## Protein S100-A10 (S100A10), Homo sapiens (entries 1 to 291 of 1165)

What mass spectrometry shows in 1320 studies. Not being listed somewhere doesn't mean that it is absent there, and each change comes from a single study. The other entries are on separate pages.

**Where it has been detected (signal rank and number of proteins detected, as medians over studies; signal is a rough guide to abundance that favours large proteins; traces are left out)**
KURAMOCHI cells [no. 9 of 5100 (1 study)]
skin organoid epidermis [no. 18 of 7100 (1 study)]
endothelial colony forming cells [no. 21 of 8300 (1 study)]
aortic smooth muscle cells [no. 19 of 5300 (1 study)]
kidney endothelial cells [no. 27 of 8500 (1 study)]
lung endothelial cells [no. 30 of 8500 (1 study)]
NIH:OVCAR-3 cells [no. 23 of 4900 (1 study)]
PEO1 cells [no. 26 of 6300 (1 study)]
amnion [no. 16 of 2100 (1 study)]
OVCAR-3 cells [no. 32 of 7300 (3 studies, 19 to 210)]
prostate cancer organoids [no. 32 of 7100 (1 study)]
lung microvascular endothelial cells [no. 26 of 4600 (1 study)]
liver endothelial cells [no. 36 of 8400 (1 study)]
cardiac endothelial cells [no. 38 of 8400 (1 study)]
HMEC-1 cells [no. 26 of 3300 (1 study)]
QH cells [no. 28 of 3500 (1 study)]
vestibular schwannoma [no. 11 of 530 (1 study)]
brain endothelial cells [no. 49 of 8500 (1 study)]
colorectal cancer organoids [no. 42 of 6200 (3 studies, 24 to 1100)]
epidermis of skin equivalent [no. 33 of 3700 (1 study)]
anterior lens capsule [no. 41 of 5500 (1 study)]
AGS cells [no. 41 of 5300 (3 studies, 27 to 140)]
bile duct [no. 39 of 4600 (1 study)]
organotypic epidermis [no. 48 of 6700 (1 study)]
temporal artery [no. 40 of 4200 (1 study)]
EBC-1 cells [no. 44 of 5000 (2 studies, 27 to 61)]
blood outgrowth endothelial cells [no. 62 of 8300 (1 study)]
CuFi-5 cells [no. 42 of 3700 (1 study)]
aortic valve [no. 44 of 3800 (1 study)]
valve interstitial cells [no. 62 of 7600 (1 study)]
CaOV3 cells [no. 55 of 5000 (1 study)]
transplanted colon organoids [no. 54 of 4700 (1 study)]
colon goblet cells [no. 68 of 6800 (1 study)]
EA.hy926 cells [no. 78 of 7900 (2 studies, 45 to 110)]
pancreatic ductal adenocarcinoma xenograft (Homo sapiens with Mus musculus) [no. 47 of 2800 (1 study)]
intestinal organoid monolayers (Homo sapiens with microbial community) [no. 74 of 6300 (1 study)]
HGEK-16 gingival keratinocytes (Homo sapiens with Aggregatibacter actinomycetemcomitans) [no. 58 of 3300 (1 study)]
HGEK-16 gingival keratinocytes (Homo sapiens with Aggregatibacter aphrophilus) [no. 61 of 3300 (1 study)]
pericytes (Homo sapiens with Severe acute respiratory syndrome coronavirus 2) [no. 88 of 6500 (1 study)]
monocyte-derived mature dendritic cells [no. 71 of 3900 (1 study)]
monocyte-derived mature dendritic cells (Homo sapiens with Human alphaherpesvirus 2) [no. 73 of 3900 (1 study)]
ACH-3P cells [no. 60 of 2600 (1 study)]
mature monocyte-derived dendritic cells [no. 74 of 3800 (1 study)]
bronchial epithelial cells [no. 82 of 4600 (2 studies, 40 to 120)]
HGEK-16 gingival keratinocytes [no. 67 of 3100 (1 study)]
monocyte-derived mature dendritic cells (Homo sapiens with Human alphaherpesvirus 1) [no. 76 of 3900 (1 study)]
mature monocyte-derived dendritic cells (Homo sapiens with human herpesvirus 1) [no. 75 of 3800 (1 study)]
articular chondrocytes [no. 80 of 4000 (2 studies, 44 to 120)]
peripheral nerve [no. 27 of 450 (1 study)]
epidermal keratinocytes [no. 70 of 2900 (3 studies, 28 to 500)]
mature monocyte-derived dendritic cells (Homo sapiens with human herpesvirus 2) [no. 80 of 3800 (1 study)]
muscle-tendon tissue [no. 72 of 3000 (1 study)]
pericytes (Homo sapiens with Human immunodeficiency virus 1 with Severe acute respiratory syndrome coronavirus 2) [no. 110 of 6500 (1 study)]
HGEK-16 gingival keratinocytes (Homo sapiens with Aggregatibacter aphrophilus with Aggregatibacter actinomycetemcomitans) [no. 77 of 3300 (1 study)]
EGI-1 cells [no. 110 of 5800 (1 study)]
cultured adipocytes [no. 110 of 6000 (1 study)]
SCC-25 cells [no. 82 of 3300 (1 study)]
bronchial epithelial cells (Homo sapiens with Severe acute respiratory syndrome-related coronavirus) [no. 110 of 5400 (1 study)]
alveolar type 2 epithelial cells [no. 74 of 2600 (1 study)]
HepaRG cells [no. 73 of 2200 (3 studies, 53 to 270)]
OVSAHO cells [no. 110 of 5000 (1 study)]
bronchial epithelial cells (Homo sapiens with Severe acute respiratory syndrome coronavirus 2) [no. 120 of 5400 (1 study)]
brown adipocytes [no. 88 of 3100 (1 study)]
aortic endothelial cells [no. 130 of 6100 (2 studies, 71 to 190)]
low-grade serous ovarian carcinoma cell lines [no. 120 of 5500 (1 study)]
A549-ACE2 cells (Homo sapiens with Severe acute respiratory syndrome-related coronavirus) [no. 130 of 5700 (1 study)]
A375R cells [no. 130 of 5600 (1 study)]
subcutaneous adipose tissue [no. 96 of 3100 (4 studies, 34 to 200)]
hepatocyte-like cells [no. 99 of 3300 (1 study)]
Calu-3 cells [no. 150 of 7400 (2 studies, 120 to 180)]
KGN cells [no. 110 of 4100 (3 studies, 55 to 270)]
IGROV1 cells [no. 130 of 5200 (1 study)]
Huh7 cells (Homo sapiens with Poliovirus) [no. 75 of 1800 (1 study)]
head and neck squamous cell carcinoma tumor [no. 170 of 9200 (1 study)]
colon organoids [no. 100 of 3300 (3 studies, 77 to 560)]
HPAF-II cells [no. 94 of 2700 (3 studies, 20 to 220)]
dermis [no. 76 of 1800 (2 studies, 33 to 120)]
HT-29 cells [no. 160 of 7100 (6 studies, 32 to 310)]
HFE145 cells [no. 95 of 2400 (1 study)]
keratinocytes [no. 130 of 4100 (6 studies, 15 to 560)]
HPDE cells [no. 100 of 2500 (1 study)]
induced hepatocytes [no. 150 of 5900 (1 study)]
coronary artery smooth muscle cells [no. 130 of 3600 (2 studies, 71 to 180)]
Calu-3 cells (Homo sapiens with Severe acute respiratory syndrome coronavirus 2) [no. 180 of 7400 (4 studies, 29 to 1600)]
SK-MEL-239 cells [no. 150 of 4700 (1 study)]
DU145 cells [no. 170 of 6200 (2 studies, 160 to 190)]
BxPC-3 cells [no. 120 of 2800 (4 studies, 49 to 360)]
occipital artery [no. 140 of 4200 (1 study)]
Panc-1 cells [no. 170 of 5600 (8 studies, middle half 120 to 340)]
1321N1 cells [no. 230 of 11000 (1 study)]
gingival fibroblasts (Homo sapiens with Human alphaherpesvirus 1) [no. 160 of 5200 (1 study)]
pancreatic tumor [no. 160 of 5100 (4 studies, 68 to 330)]
Huh7 cells (Homo sapiens with Dengue virus) [no. 100 of 1800 (1 study)]
gingiva [no. 89 of 1400 (1 study)]
N/TERT keratinocytes [no. 160 of 4700 (1 study)]
Huh7 cells [no. 200 of 7000 (12 studies, middle half 110 to 620)]
dental pulp [no. 70 of 870 (1 study)]
intracellular in epithelial cells (Pseudomonas aeruginosa with Homo sapiens) [no. 160 of 4200 (1 study)]
H1975 cells [no. 130 of 3000 (1 study)]
HSC-6 cells [no. 140 of 3200 (1 study)]
jejunum [no. 31 of 160 (1 study)]
dermal fibroblasts [no. 180 of 5300 (10 studies, middle half 100 to 500)]
3D intestinal model [no. 80 of 1100 (1 study)]
glioblastoma stem cells [no. 130 of 2900 (2 studies, 90 to 180)]
circulating osteoprogenitor cells [no. 130 of 2900 (1 study)]
femoral artery [no. 150 of 3600 (1 study)]
glioma stem cells [no. 210 of 7000 (3 studies, 41 to 360)]
NCI-H1650 cells [no. 150 of 3300 (1 study)]
gastric cancer cell lines [no. 220 of 7500 (1 study)]
MCF10A cells [no. 150 of 3400 (11 studies, middle half 53 to 400)]
MFM223 and MDA-MB-231 cells [no. 220 of 6900 (1 study)]
choroid plexus organoids [no. 210 of 6300 (1 study)]
H441 cells [no. 230 of 7600 (3 studies, 120 to 420)]
leukemic stem/progenitor cells [no. 230 of 7800 (1 study)]
OE33 cells [no. 180 of 4600 (2 studies, 36 to 320)]
trigeminal ganglion [no. 130 of 2300 (1 study)]
hepatic progenitor cells [no. 160 of 3400 (1 study)]
urinary bladder [no. 180 of 4600 (1 study)]
liver sinusoidal endothelial cells [no. 230 of 6800 (1 study)]
cartilage chondrocytes [no. 150 of 3100 (1 study)]
AC16 cells [no. 230 of 6500 (2 studies, 210 to 240)]
jejunal mucosa [no. 230 of 6400 (1 study)]
thrombus [no. 140 of 2300 (1 study)]
jejunal enterocytes [no. 230 of 6200 (1 study)]
RH36 cells [no. 190 of 4300 (1 study)]
articular cartilage [no. 180 of 3800 (2 studies, 97 to 260)]
stratum corneum [no. 180 of 3500 (1 study)]
NCI-H292 cells [no. 230 of 6000 (1 study)]
monocyte-derived dendritic cells [no. 140 of 2100 (1 study)]
colorectal tumor [no. 190 of 4000 (5 studies, 70 to 480)]
testicular peritubular cells [no. 150 of 2600 (2 studies, 140 to 170)]
lens [no. 96 of 980 (1 study)]
RCC4 cells [no. 240 of 6300 (1 study)]
craniopharyngioma [no. 180 of 3600 (1 study)]
tumor interstitial fluid [no. 150 of 2200 (1 study)]
jejunal enteroids [no. 250 of 6700 (1 study)]
JHOC-5 cells [no. 260 of 6900 (2 studies, 74 to 440)]
right atrial appendage [no. 200 of 3900 (1 study)]
visceral adipose tissue [no. 150 of 2300 (3 studies, 140 to 210)]
CFPAC-1 cells [no. 150 of 2200 (2 studies, 110 to 190)]
melanoma tumor [no. 170 of 2700 (1 study)]
bone marrow mesenchymal progenitor cells [no. 190 of 3500 (1 study)]
luminal progenitor cells [no. 250 of 5800 (1 study)]
HaCaT cells [no. 160 of 2300 (10 studies, middle half 120 to 320)]
pericytes [no. 270 of 6500 (1 study)]
SW48 cells [no. 190 of 3400 (1 study)]
MKN45 cells [no. 160 of 2400 (1 study)]
RPTEC/TERT1 cells [no. 190 of 3300 (2 studies, 180 to 210)]
epidermis [no. 130 of 1400 (4 studies, 54 to 310)]
OMM2.5 cells [no. 190 of 3400 (1 study)]
SCaBER cells [no. 250 of 5400 (1 study)]
SW480 cells [no. 270 of 6500 (9 studies, middle half 82 to 700)]
SK-N-SH cells [no. 200 of 3300 (1 study)]
HPAC cells [no. 170 of 2400 (3 studies, 100 to 1100)]
enteroids [no. 270 of 6300 (1 study)]
synovial fibroblasts [no. 220 of 4100 (2 studies, 100 to 340)]
mobilized peripheral blood CD34+ cells [no. 310 of 8300 (1 study)]
HSMM-C3 cells [no. 220 of 4100 (1 study)]
hepatic stellate cells [no. 280 of 6400 (1 study)]
BEAS-2B cells [no. 170 of 2500 (3 studies, 170 to 240)]
Ishikawa cells [no. 220 of 3900 (1 study)]
MKN cells [no. 170 of 2200 (1 study)]
proximal tubular epithelial cells [no. 280 of 6400 (1 study)]
Hs 578T cells [no. 270 of 5800 (1 study)]
liver metastasis [no. 300 of 7000 (1 study)]
tumor-associated macrophages [no. 240 of 4700 (2 studies, 53 to 430)]
BeWo b30 cells [no. 230 of 4000 (1 study)]
adipose-derived stem cells [no. 200 of 3100 (1 study)]
jaw bone [no. 49 of 190 (1 study)]
143B cells [no. 240 of 4500 (1 study)]
LS1034 cells [no. 320 of 7900 (1 study)]
lung [no. 200 of 3100 (11 studies, middle half 100 to 420)]
ACHN cells [no. 220 of 3400 (1 study)]
WM239A cells [no. 320 of 7200 (1 study)]
esophageal epithelium [no. 190 of 2500 (1 study)]
H4 cells [no. 270 of 5100 (1 study)]
astrocytes (Homo sapiens with Severe acute respiratory syndrome coronavirus 2) [no. 280 of 5600 (1 study)]
fibroblasts [no. 290 of 5700 (6 studies, 79 to 1400)]
786-O cells [no. 170 of 1900 (2 studies)]
HBEC3-KT cells [no. 260 of 4600 (1 study)]
AsPC-1 cells [no. 250 of 4000 (3 studies, 96 to 1100)]
skin mast cells [no. 210 of 2900 (1 study)]
myoblasts (Homo sapiens with Zika virus) [no. 220 of 3300 (1 study)]
microglia [no. 340 of 7200 (1 study)]
ARPE-19 cells [no. 320 of 6600 (2 studies, 320 to 330)]
Caki-1 cells [no. 190 of 2200 (3 studies, 150 to 240)]
monocyte-derived macrophages [no. 260 of 4300 (9 studies, middle half 190 to 450)]
adipose tissue mast cells [no. 220 of 3000 (1 study)]
ascending colon [no. 200 of 2300 (1 study)]
PL45 cells [no. 200 of 2500 (1 study)]
H226 cells [no. 230 of 3100 (1 study)]
Huh7 cells (Homo sapiens with Zika virus) [no. 180 of 1800 (1 study)]
A431 cells [no. 330 of 6200 (4 studies, 240 to 1300)]
foreskin fibroblasts [no. 300 of 5100 (2 studies, 180 to 420)]
tumor pericytes [no. 320 of 5600 (1 study)]
A549 cells (Homo sapiens with Severe acute respiratory syndrome coronavirus 2) [no. 270 of 4100 (4 studies, 220 to 500)]
PC-3 cells [no. 350 of 6600 (8 studies, middle half 260 to 730)]
SK-HEP-1 cells [no. 260 of 3600 (1 study)]
RD cells [no. 380 of 7700 (2 studies, 220 to 540)]
3D intestinal model (Homo sapiens with Entamoeba histolytica) [no. 150 of 1200 (1 study)]
oral squamous cell carcinoma [no. 300 of 4600 (1 study)]
PANC-1 and stellate cell co-culture [no. 210 of 2200 (1 study)]
carotid artery [no. 210 of 2200 (1 study)]
endometrial stromal cells [no. 160 of 1300 (1 study)]
cholangiocytes [no. 390 of 7500 (1 study)]
SKOV3-IP1 cells [no. 360 of 6300 (1 study)]
N/TERT-1 keratinocytes [no. 380 of 6900 (1 study)]
A549 cells [no. 360 of 6200 (30 studies, middle half 220 to 600)]
pheochromocytoma cells [no. 270 of 3600 (1 study)]
dental pulp stem cells [no. 300 of 4400 (1 study)]
triple-negative breast cancer cells [no. 220 of 2300 (1 study)]
A549 cells (Homo sapiens with Influenza A virus) [no. 390 of 7100 (4 studies, 110 to 890)]
A-498 cells [no. 340 of 5300 (2 studies, 240 to 430)]
bone marrow mesenchymal stromal cells [no. 320 of 4800 (2 studies, 36 to 610)]
infrarenal aorta [no. 230 of 2300 (1 study)]
umbilical vein endothelial cells [no. 300 of 4100 (6 studies, 40 to 600)]
GAMG cells [no. 390 of 7000 (2 studies, 330 to 460)]
SK-N-SH cells (Homo sapiens with West Nile virus) [no. 270 of 3200 (1 study)]
HUVEC-CS cells [no. 370 of 5900 (1 study)]
SNU-387 cells [no. 390 of 6300 (2 studies, 65 to 710)]
cytotrophoblast progenitor cells [no. 260 of 2900 (1 study)]
intrahepatic cholangiocarcinoma cell lines [no. 250 of 2700 (1 study)]
WPMY-1 cells [no. 270 of 3100 (1 study)]
KM12SM cells [no. 400 of 6700 (1 study)]
Hs 766T cells [no. 240 of 2400 (2 studies, 200 to 280)]
iPSC-derived skeletal muscle cells [no. 170 of 1200 (1 study)]
HCCLM3 cells [no. 380 of 5800 (1 study)]
ovary [no. 300 of 3600 (2 studies, 58 to 540)]
astrocytes (Homo sapiens with Human immunodeficiency virus 1 with Severe acute respiratory syndrome coronavirus 2) [no. 370 of 5600 (1 study)]
adrenal gland [no. 400 of 6300 (3 studies, 330 to 2100)]
placenta [no. 220 of 2000 (2 studies, 130 to 320)]
skin fibroblasts [no. 320 of 4100 (8 studies, middle half 240 to 460)]
ECRF24 cells [no. 290 of 3300 (1 study)]
IMR-90 cells [no. 440 of 7500 (1 study)]
menstrual blood-derived mesenchymal stem cells [no. 180 of 1300 (1 study)]
pancreatic cancer cells [no. 430 of 7000 (2 studies, 63 to 800)]
synovial membrane [no. 430 of 7000 (1 study)]
HFFF2 cells [no. 430 of 6700 (1 study)]
SK-N-SH cells (Homo sapiens with Japanese encephalitis virus) [no. 300 of 3200 (1 study)]
lymph node [no. 240 of 2000 (1 study)]
intestinal epithelial cell monolayers [no. 390 of 5500 (1 study)]
DLD-1 cells [no. 330 of 3800 (9 studies, middle half 170 to 510)]
DKFZ-BT66 cells [no. 400 of 5700 (1 study)]
regulatory T cells [no. 300 of 3100 (1 study)]
meningioma [no. 180 of 1100 (3 studies, 30 to 360)]
epiretinal membrane [no. 180 of 1200 (1 study)]
H460 cells [no. 300 of 3000 (1 study)]
myotubes [no. 280 of 2500 (3 studies, 100 to 790)]
LN-229 cells [no. 300 of 2900 (1 study)]
U-87 MG cells [no. 400 of 5200 (4 studies, 210 to 660)]
Capan-2 cells [no. 270 of 2400 (3 studies, 210 to 390)]
stem cell-derived islets [no. 380 of 4700 (1 study)]
breast [no. 290 of 2600 (5 studies, 140 to 1100)]
SCC61 cells [no. 320 of 3300 (1 study)]
pancreatic stroma [no. 250 of 2000 (1 study)]
CD4+CCR6+ T cells [no. 400 of 5000 (1 study)]
LM3 cells [no. 420 of 5300 (1 study)]
Caco-2 cells (Homo sapiens with Severe acute respiratory syndrome coronavirus 2) [no. 410 of 5100 (4 studies, 340 to 990)]
cardiac fibroblasts [no. 330 of 3200 (2 studies, 180 to 480)]
fibroblastic foci [no. 260 of 2000 (2 studies, 210 to 310)]
A375 cells [no. 440 of 5600 (16 studies, middle half 290 to 580)]
buccal epithelial cells [no. 120 of 440 (1 study)]
colon cancer cells [no. 470 of 6100 (1 study)]
OKF6/TERT1 cells [no. 380 of 4100 (1 study)]
ileum [no. 360 of 3500 (1 study)]
H1944 cells [no. 310 of 2700 (1 study)]
Caco-2 cells [no. 420 of 4900 (6 studies, 40 to 2900)]
lung adenocarcinoma cells [no. 510 of 7100 (2 studies, 240 to 780)]
left atrium [no. 440 of 5300 (1 study)]
MDA-MB-231 cells [no. 390 of 4100 (38 studies, middle half 190 to 830)]
melanoma [no. 520 of 7300 (3 studies, 410 to 2700)]
hepatocyte spheroids [no. 350 of 3200 (3 studies, 290 to 640)]
BT-20 cells [no. 480 of 6000 (2 studies, 69 to 900)]
PSN1 cells [no. 590 of 8900 (1 study)]
skin [no. 260 of 1800 (13 studies, middle half 130 to 330)]
colorectal adenoma [no. 450 of 5200 (2 studies, 230 to 680)]
SUIT-2 cells [no. 300 of 2300 (2 studies, 190 to 420)]
PNT1A cells [no. 460 of 5300 (1 study)]
hTERT RPE-1 cells [no. 540 of 7100 (3 studies, 260 to 1100)]
iPSC-derived astrocytes [no. 530 of 6800 (4 studies, 200 to 820)]
lung alveoli [no. 260 of 1700 (1 study)]
A549 cells (Homo sapiens with Human adenovirus C serotype 5) [no. 480 of 5600 (1 study)]
HaCaT cells (Homo sapiens with Human alphaherpesvirus 1) [no. 490 of 5800 (1 study)]
meibomian gland carcinoma cells [no. 400 of 3800 (1 study)]
pancreatic ductal adenocarcinoma cells [no. 250 of 1400 (1 study)]
NT2 cells [no. 510 of 6100 (2 studies, 220 to 800)]
olfactory mucosa [no. 380 of 3300 (1 study)]
Caki-2 cells [no. 300 of 2100 (2 studies, 200 to 390)]
U2OS cells [no. 460 of 4800 (18 studies, middle half 190 to 890)]
OVCAR-8 cells [no. 510 of 6000 (3 studies, 370 to 920)]
NBL-S cells [no. 410 of 3900 (1 study)]